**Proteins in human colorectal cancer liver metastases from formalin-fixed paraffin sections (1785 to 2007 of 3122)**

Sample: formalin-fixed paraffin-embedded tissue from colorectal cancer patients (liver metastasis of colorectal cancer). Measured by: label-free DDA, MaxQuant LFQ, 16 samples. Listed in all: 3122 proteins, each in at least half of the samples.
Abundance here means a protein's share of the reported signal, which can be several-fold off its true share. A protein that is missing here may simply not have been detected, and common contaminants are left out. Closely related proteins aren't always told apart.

1785. PTPN11 (Tyrosine-protein phosphatase non-receptor type 11) — 53 ppm
1786. FN3KRP (Ketosamine-3-kinase) — 53 ppm, found in 14 of 16
1787. TM9SF4 (Transmembrane 9 superfamily member 4) — 53 ppm, found in 14 of 16
1788. VAPA (Vesicle-associated membrane protein-associated protein A) — 53 ppm
1789. TIMM13 (Mitochondrial import inner membrane translocase subunit Tim13) — 53 ppm, found in 15 of 16
1790. ALDH8A1 (2-aminomuconic semialdehyde dehydrogenase) — 53 ppm, found in 12 of 16
1791. UBE2K (Ubiquitin-conjugating enzyme E2 K) — 53 ppm, found in 15 of 16
1792. MCM5 (DNA replication licensing factor MCM5) — 53 ppm, found in 13 of 16
1793. PCOLCE (Procollagen C-endopeptidase enhancer 1) — 53 ppm, found in 14 of 16
1794. BRIX1 (Ribosome biogenesis protein BRX1 homolog) — 53 ppm, found in 15 of 16
1795. DAP3 (Small ribosomal subunit protein mS29) — 53 ppm, found in 15 of 16
1796. BAG6 (Large proline-rich protein BAG6) — 53 ppm
1797. SACM1L (Phosphatidylinositol-3-phosphatase SAC1) — 53 ppm
1798. NME3 (Nucleoside diphosphate kinase 3) — 52 ppm
1799. HM13 (Signal peptide peptidase) — 52 ppm
1800. ECHDC3 (Enoyl-CoA hydratase domain-containing protein 3, mitochondrial) — 52 ppm, found in 11 of 16
1801. ITPR3 (Inositol 1,4,5-trisphosphate-gated calcium channel ITPR3) — 52 ppm, found in 15 of 16
1802. NCSTN (Nicastrin) — 52 ppm
1803. U2AF1/U2AF1L4 (Splicing factor U2AF 35 kDa subunit) — 52 ppm, found in 15 of 16
1804. GCDH (Glutaryl-CoA dehydrogenase, mitochondrial) — 52 ppm, found in 13 of 16
1805. COPS6 (COP9 signalosome complex subunit 6) — 52 ppm
1806. MTREX (Exosome RNA helicase MTR4) — 52 ppm, found in 15 of 16
1807. LSM6 (U6 snRNA-associated Sm-like protein LSm6) — 52 ppm
1808. MAP1S (Microtubule-associated protein 1S) — 52 ppm
1809. MRE11 (Double-strand break repair protein MRE11) — 52 ppm, found in 14 of 16
1810. SIAE (Sialate O-acetylesterase) — 52 ppm, found in 14 of 16
1811. PABPC4 (Polyadenylate-binding protein 4) — 52 ppm, found in 15 of 16
1812. MIX23 (Protein MIX23) — 52 ppm, found in 14 of 16
1813. UQCR10 (Cytochrome b-c1 complex subunit 9) — 52 ppm, found in 15 of 16
1814. SPTB (Spectrin beta chain, erythrocytic) — 52 ppm, found in 13 of 16
1815. COASY (Bifunctional coenzyme A synthase) — 52 ppm
1816. DHRS4 (Dehydrogenase/reductase SDR family member 4) — 51 ppm, found in 13 of 16
1817. HMOX1 (Heme oxygenase 1) — 51 ppm, found in 15 of 16
1818. POTEKP (Putative beta-actin-like protein 3) — 51 ppm, found in 12 of 16
1819. PLGRKT (Plasminogen receptor (KT)) — 51 ppm, found in 13 of 16
1820. ERH (Enhancer of rudimentary homolog) — 51 ppm, found in 8 of 16
1821. SORBS3 (Vinexin) — 51 ppm, found in 14 of 16
1822. MPC2 (Mitochondrial pyruvate carrier 2) — 51 ppm, found in 14 of 16
1823. SMC3 (Structural maintenance of chromosomes protein 3) — 51 ppm, found in 15 of 16
1824. NAT10 (RNA cytidine acetyltransferase) — 51 ppm, found in 15 of 16
1825. HNRNPH2 (Heterogeneous nuclear ribonucleoprotein H2) — 51 ppm
1826. COA3 (Cytochrome c oxidase assembly factor 3 homolog, mitochondrial) — 51 ppm, found in 12 of 16
1827. KLC4 (Kinesin light chain 4) — 50 ppm, found in 13 of 16
1828. GNB2 (Guanine nucleotide-binding protein G(I)/G(S)/G(T) subunit beta-2) — 50 ppm
1829. CD163 (Scavenger receptor cysteine-rich type 1 protein M130) — 50 ppm
1830. ERMP1 (Endoplasmic reticulum metallopeptidase 1) — 50 ppm, found in 15 of 16
1831. CAV1 (Caveolin-1) — 50 ppm
1832. EIF1AX (Eukaryotic translation initiation factor 1A, X-chromosomal) — 50 ppm, found in 13 of 16
1833. CELF1 (CUGBP Elav-like family member 1) — 50 ppm, found in 15 of 16
1834. LPCAT2 (Lysophosphatidylcholine acyltransferase 2) — 50 ppm, found in 15 of 16
1835. DNAJC3 (DnaJ homolog subfamily C member 3) — 49 ppm, found in 13 of 16
1836. DUT (Deoxyuridine 5'-triphosphate nucleotidohydrolase, mitochondrial) — 49 ppm, found in 13 of 16
1837. DNAJA3 (DnaJ homolog subfamily A member 3, mitochondrial) — 49 ppm, found in 14 of 16
1838. TUBB2B (Tubulin beta-2B chain) — 48 ppm
1839. PCYT1A (Choline-phosphate cytidylyltransferase A) — 48 ppm
1840. S100A13 (Protein S100-A13) — 48 ppm, found in 14 of 16
1841. TGFB1I1 (Transforming growth factor beta-1-induced transcript 1 protein) — 48 ppm
1842. ATP6V1G1 (V-type proton ATPase subunit G 1) — 48 ppm, found in 15 of 16
1843. GHITM (Growth hormone-inducible transmembrane protein) — 48 ppm, found in 13 of 16
1844. TXNDC17 (Thioredoxin domain-containing protein 17) — 48 ppm, found in 15 of 16
1845. DERA (Deoxyribose-phosphate aldolase) — 48 ppm
1846. AKR1C4 (Aldo-keto reductase family 1 member C4) — 48 ppm, found in 10 of 16
1847. PLCG2 (1-phosphatidylinositol 4,5-bisphosphate phosphodiesterase gamma-2) — 48 ppm, found in 10 of 16
1848. DDX42 (ATP-dependent RNA helicase DDX42) — 48 ppm, found in 13 of 16
1849. SNX9 (Sorting nexin-9) — 48 ppm
1850. MAVS (Mitochondrial antiviral-signaling protein) — 48 ppm, found in 14 of 16
1851. MRPL44 (Large ribosomal subunit protein mL44) — 48 ppm, found in 15 of 16
1852. SEC23IP (SEC23-interacting protein) — 48 ppm, found in 15 of 16
1853. ACSF2 (Medium-chain acyl-CoA ligase ACSF2, mitochondrial) — 47 ppm, found in 14 of 16
1854. VWA1 (von Willebrand factor A domain-containing protein 1) — 47 ppm
1855. ARRB1 (Beta-arrestin-1) — 47 ppm
1856. COPS5 (COP9 signalosome complex subunit 5) — 47 ppm
1857. PPP6R3 (Serine/threonine-protein phosphatase 6 regulatory subunit 3) — 47 ppm, found in 13 of 16
1858. PLTP (Phospholipid transfer protein) — 47 ppm
1859. OAS3 (2'-5'-oligoadenylate synthase 3) — 47 ppm, found in 15 of 16
1860. LIPA (Lysosomal acid lipase/cholesteryl ester hydrolase) — 47 ppm, found in 15 of 16
1861. CFHR1 (Complement factor H-related protein 1) — 47 ppm, found in 13 of 16
1862. SMU1 (WD40 repeat-containing protein SMU1) — 47 ppm, found in 15 of 16
1863. CDV3 (Protein CDV3 homolog) — 47 ppm, found in 14 of 16
1864. LTBP4 (Latent-transforming growth factor beta-binding protein 4) — 47 ppm, found in 13 of 16
1865. VWF (von Willebrand factor) — 47 ppm, found in 14 of 16
1866. MYO1A (Unconventional myosin-Ia) — 47 ppm, found in 9 of 16
1867. LBP (Lipopolysaccharide-binding protein) — 47 ppm
1868. SNX5 (Sorting nexin-5) — 47 ppm
1869. RBM12 (RNA-binding protein 12) — 47 ppm, found in 14 of 16
1870. GMPPA (Mannose-1-phosphate guanylyltransferase regulatory subunit alpha) — 46 ppm
1871. SCAMP2 (Secretory carrier-associated membrane protein 2) — 46 ppm, found in 10 of 16
1872. RAB8A (Ras-related protein Rab-8A) — 46 ppm
1873. EIF2AK2 (Interferon-induced, double-stranded RNA-activated protein kinase) — 46 ppm, found in 15 of 16
1874. PUS7 (Pseudouridylate synthase 7 homolog) — 46 ppm, found in 10 of 16
1875. TMED5 (Transmembrane emp24 domain-containing protein 5) — 46 ppm, found in 13 of 16
1876. SLC25A18 (Mitochondrial glutamate carrier 2) — 46 ppm, found in 12 of 16
1877. FAF2 (FAS-associated factor 2) — 46 ppm, found in 15 of 16
1878. LLGL2 (LLGL scribble cell polarity complex component 2) — 46 ppm, found in 15 of 16
1879. SH3GLB2 (Endophilin-B2) — 46 ppm, found in 14 of 16
1880. TIAL1 (Nucleolysin TIAR) — 46 ppm
1881. GAR1 (H/ACA ribonucleoprotein complex subunit 1) — 46 ppm, found in 15 of 16
1882. STAT5B (Signal transducer and activator of transcription 5B) — 46 ppm
1883. NDUFV2 (NADH dehydrogenase [ubiquinone] flavoprotein 2, mitochondrial) — 45 ppm, found in 15 of 16
1884. PPME1 (Protein phosphatase methylesterase 1) — 45 ppm, found in 15 of 16
1885. VTA1 (Vacuolar protein sorting-associated protein VTA1 homolog) — 45 ppm
1886. THOP1 (Thimet oligopeptidase) — 45 ppm, found in 14 of 16
1887. TUBG1/TUBG2 (Tubulin gamma-1 chain) — 45 ppm, found in 15 of 16
1888. BTF3L4 (Transcription factor BTF3 homolog 4) — 45 ppm
1889. MRPS34 (Small ribosomal subunit protein mS34) — 45 ppm, found in 15 of 16
1890. HINT2 (Adenosine 5'-monophosphoramidase HINT2) — 45 ppm, found in 14 of 16
1891. HSD11B1 (11-beta-hydroxysteroid dehydrogenase 1) — 45 ppm, found in 9 of 16
1892. TM9SF3 (Transmembrane 9 superfamily member 3) — 45 ppm, found in 15 of 16
1893. STRN (Striatin) — 45 ppm, found in 15 of 16
1894. NDUFS4 (NADH dehydrogenase [ubiquinone] iron-sulfur protein 4, mitochondrial) — 45 ppm, found in 13 of 16
1895. DSG2 (Desmoglein-2) — 44 ppm, found in 13 of 16
1896. ALG5 (Dolichyl-phosphate beta-glucosyltransferase) — 44 ppm, found in 14 of 16
1897. NES (Nestin) — 44 ppm, found in 14 of 16
1898. PUS1 (Pseudouridylate synthase 1 homolog) — 44 ppm, found in 15 of 16
1899. LARP1 (La-related protein 1) — 44 ppm
1900. PRXL2A (Peroxiredoxin-like 2A) — 44 ppm, found in 14 of 16
1901. DCTPP1 (dCTP pyrophosphatase 1) — 44 ppm, found in 13 of 16
1902. PTER (N-acetyltaurine hydrolase) — 44 ppm, found in 13 of 16
1903. SYNE2 (Nesprin-2) — 44 ppm, found in 14 of 16
1904. RPLP1 (Large ribosomal subunit protein P1) — 44 ppm, found in 11 of 16
1905. RDH11 (Retinol dehydrogenase 11) — 44 ppm, found in 14 of 16
1906. XPO7 (Exportin-7) — 44 ppm
1907. RAP2B (Ras-related protein Rap-2b) — 44 ppm, found in 15 of 16
1908. ECHDC2 (Enoyl-CoA hydratase domain-containing protein 2, mitochondrial) — 44 ppm, found in 12 of 16
1909. GNA13 (Guanine nucleotide-binding protein subunit alpha-13) — 44 ppm
1910. ACSS3 (Acyl-CoA synthetase short-chain family member 3, mitochondrial) — 44 ppm, found in 12 of 16
1911. WDFY1 (WD repeat and FYVE domain-containing protein 1) — 44 ppm, found in 15 of 16
1912. PLCB3 (1-phosphatidylinositol 4,5-bisphosphate phosphodiesterase beta-3) — 44 ppm, found in 15 of 16
1913. ALOX5AP (Arachidonate 5-lipoxygenase-activating protein) — 44 ppm, found in 12 of 16
1914. DAD1 (Dolichyl-diphosphooligosaccharide--protein glycosyltransferase subunit DAD1) — 44 ppm, found in 13 of 16
1915. PLAA (Phospholipase A-2-activating protein) — 44 ppm, found in 15 of 16
1916. IGF2BP2 (Insulin-like growth factor 2 mRNA-binding protein 2) — 44 ppm, found in 13 of 16
1917. HSD17B2 (17-beta-hydroxysteroid dehydrogenase type 2) — 44 ppm, found in 11 of 16
1918. IGF2R (Cation-independent mannose-6-phosphate receptor) — 43 ppm, found in 14 of 16
1919. NDUFS8 (NADH dehydrogenase [ubiquinone] iron-sulfur protein 8, mitochondrial) — 43 ppm, found in 15 of 16
1920. DIAPH2 (Protein diaphanous homolog 2) — 43 ppm, found in 13 of 16
1921. UCHL5 (Ubiquitin carboxyl-terminal hydrolase isozyme L5) — 43 ppm
1922. ADSS2 (Adenylosuccinate synthetase isozyme 2) — 43 ppm, found in 15 of 16
1923. VAMP3 (Vesicle-associated membrane protein 3) — 43 ppm, found in 15 of 16
1924. MRPL24 (Large ribosomal subunit protein uL24m) — 43 ppm, found in 13 of 16
1925. RBM4 (RNA-binding protein 4) — 43 ppm, found in 15 of 16
1926. KPNA3 (Importin subunit alpha-4) — 43 ppm, found in 15 of 16
1927. PFDN2 (Prefoldin subunit 2) — 43 ppm, found in 13 of 16
1928. MTPN (Myotrophin) — 43 ppm
1929. DRG1 (Developmentally-regulated GTP-binding protein 1) — 43 ppm
1930. RHEB (GTP-binding protein Rheb) — 43 ppm
1931. HGD (Homogentisate 1,2-dioxygenase) — 43 ppm, found in 12 of 16
1932. ABI1 (Abl interactor 1) — 43 ppm
1933. NSDHL (Sterol-4-alpha-carboxylate 3-dehydrogenase, decarboxylating) — 43 ppm, found in 15 of 16
1934. BTF3 (Transcription factor BTF3) — 43 ppm, found in 14 of 16
1935. NPLOC4 (Nuclear protein localization protein 4 homolog) — 43 ppm, found in 14 of 16
1936. PAH (Phenylalanine-4-hydroxylase) — 43 ppm, found in 11 of 16
1937. ATP6V1C1 (V-type proton ATPase subunit C 1) — 43 ppm, found in 14 of 16
1938. MCM4 (DNA replication licensing factor MCM4) — 43 ppm, found in 13 of 16
1939. AGK (Acylglycerol kinase, mitochondrial) — 43 ppm, found in 15 of 16
1940. RPL29 (Large ribosomal subunit protein eL29) — 43 ppm, found in 8 of 16
1941. AADAC (Arylacetamide deacetylase) — 43 ppm, found in 10 of 16
1942. MRPS2 (Small ribosomal subunit protein uS2m) — 43 ppm, found in 13 of 16
1943. BAX (Apoptosis regulator BAX) — 42 ppm
1944. NDRG3 (Protein NDRG3) — 42 ppm, found in 11 of 16
1945. SEPHS1 (Selenide, water dikinase 1) — 42 ppm
1946. THUMPD1 (THUMP domain-containing protein 1) — 42 ppm, found in 13 of 16
1947. DDRGK1 (DDRGK domain-containing protein 1) — 42 ppm
1948. ITGAX (Integrin alpha-X) — 42 ppm, found in 13 of 16
1949. LEMD2 (LEM domain-containing protein 2) — 42 ppm
1950. FLAD1 (FAD synthase) — 42 ppm, found in 15 of 16
1951. B4DN31 (Chitinase domain-containing protein 1) — 42 ppm, found in 14 of 16
1952. BAAT (Bile acid-CoA:amino acid N-acyltransferase) — 42 ppm, found in 12 of 16
1953. FXR1 (RNA-binding protein FXR1) — 42 ppm, found in 12 of 16
1954. IPO9 (Importin-9) — 42 ppm
1955. MGLL (Monoglyceride lipase) — 42 ppm, found in 15 of 16
1956. RAVER1 (Ribonucleoprotein PTB-binding 1) — 42 ppm, found in 14 of 16
1957. EPN1 (Epsin-1) — 42 ppm, found in 15 of 16
1958. ATP5PF (ATP synthase peripheral stalk subunit F6, mitochondrial) — 42 ppm, found in 13 of 16
1959. NUDCD1 (NudC domain-containing protein 1) — 42 ppm, found in 14 of 16
1960. GPA33 (Cell surface A33 antigen) — 42 ppm, found in 14 of 16
1961. ARFGEF1 (Brefeldin A-inhibited guanine nucleotide-exchange protein 1) — 42 ppm, found in 14 of 16
1962. ABHD12 (Lysophosphatidylserine lipase ABHD12) — 42 ppm, found in 14 of 16
1963. LSR (Lipolysis-stimulated lipoprotein receptor) — 42 ppm
1964. PELP1 (Proline-, glutamic acid- and leucine-rich protein 1) — 42 ppm, found in 15 of 16
1965. MAN2B1 (Lysosomal alpha-mannosidase) — 42 ppm, found in 14 of 16
1966. DIS3 (Exosome complex exonuclease RRP44) — 42 ppm, found in 11 of 16
1967. NEK9 (Serine/threonine-protein kinase Nek9) — 42 ppm, found in 14 of 16
1968. SAA4 (Serum amyloid A-4 protein) — 42 ppm, found in 10 of 16
1969. CTBP2 (C-terminal-binding protein 2) — 42 ppm, found in 12 of 16
1970. NDUFS5 (NADH dehydrogenase [ubiquinone] iron-sulfur protein 5) — 42 ppm
1971. CUL2 (Cullin-2) — 42 ppm
1972. HSD17B8 ((3R)-3-hydroxyacyl-CoA dehydrogenase) — 42 ppm, found in 12 of 16
1973. CYP4A11 (Cytochrome P450 4A11) — 42 ppm, found in 11 of 16
1974. CYP2E1 (Cytochrome P450 2E1) — 41 ppm, found in 13 of 16
1975. XPOT (Exportin-T) — 41 ppm
1976. RAB27A (Ras-related protein Rab-27A) — 41 ppm, found in 15 of 16
1977. PDP1 ([Pyruvate dehydrogenase [acetyl-transferring]]-phosphatase 1, mitochondrial) — 41 ppm
1978. LIN7C (Protein lin-7 homolog C) — 41 ppm, found in 14 of 16
1979. LSM2 (U6 snRNA-associated Sm-like protein LSm2) — 41 ppm
1980. S100A16 (Protein S100-A16) — 41 ppm
1981. CRKL (Crk-like protein) — 41 ppm, found in 12 of 16
1982. MESD (LRP chaperone MESD) — 41 ppm, found in 14 of 16
1983. MYO1E (Unconventional myosin-Ie) — 41 ppm, found in 15 of 16
1984. CYP3A4 (Cytochrome P450 3A4) — 41 ppm, found in 11 of 16
1985. PRPF6 (Pre-mRNA-processing factor 6) — 41 ppm, found in 14 of 16
1986. STAT6 (Signal transducer and activator of transcription 6) — 41 ppm
1987. SRP54 (Signal recognition particle subunit SRP54) — 41 ppm, found in 15 of 16
1988. MOB1A/MOB1B (MOB kinase activator 1A) — 41 ppm, found in 15 of 16
1989. MYG1 (MYG1 exonuclease) — 41 ppm, found in 14 of 16
1990. ATXN2L (Ataxin-2-like protein) — 41 ppm, found in 13 of 16
1991. MRPL38 (Large ribosomal subunit protein mL38) — 41 ppm
1992. NT5E (5'-nucleotidase) — 41 ppm, found in 14 of 16
1993. SF3A2 (Splicing factor 3A subunit 2) — 41 ppm, found in 15 of 16
1994. WASF2 (Actin-binding protein WASF2) — 40 ppm
1995. POLDIP2 (Polymerase delta-interacting protein 2) — 40 ppm, found in 14 of 16
1996. CLYBL (Citramalyl-CoA lyase, mitochondrial) — 40 ppm, found in 14 of 16
1997. MAPK14 (Mitogen-activated protein kinase 14) — 40 ppm
1998. MRPL17 (Large ribosomal subunit protein bL17m) — 40 ppm, found in 13 of 16
1999. CISD2 (CDGSH iron-sulfur domain-containing protein 2) — 40 ppm
2000. NUP133 (Nuclear pore complex protein Nup133) — 40 ppm, found in 12 of 16
2001. STXBP3 (Syntaxin-binding protein 3) — 40 ppm
2002. RBM25 (RNA-binding protein 25) — 40 ppm, found in 15 of 16
2003. TSFM (Elongation factor Ts, mitochondrial) — 40 ppm, found in 13 of 16
2004. OAT (Ornithine aminotransferase, mitochondrial) — 40 ppm, found in 15 of 16
2005. ARSL (Arylsulfatase L) — 40 ppm, found in 13 of 16
2006. CTPS1 (CTP synthase 1) — 40 ppm, found in 15 of 16
2007. LRRFIP1 (Leucine-rich repeat flightless-interacting protein 1) — 40 ppm